RHTO_06752 – Transcription factor (Snd1/p100) in Rhodotorula toruloides

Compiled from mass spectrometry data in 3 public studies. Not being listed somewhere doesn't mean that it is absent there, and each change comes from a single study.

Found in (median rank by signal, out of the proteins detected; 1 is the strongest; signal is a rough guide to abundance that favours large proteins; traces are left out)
• cultured cells [no. 440 of 2800 (3 studies, 420 to 680)]

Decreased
• 120 h stationary phase vs 48 h exponential phase — Rhodotorula toruloides cells grown on xylose in batch bioreactors — 1.9x (n=3)
• 168 h late stationary phase vs 48 h exponential phase — Rhodotorula toruloides cells grown on xylose in batch bioreactors — 1.7x (n=3)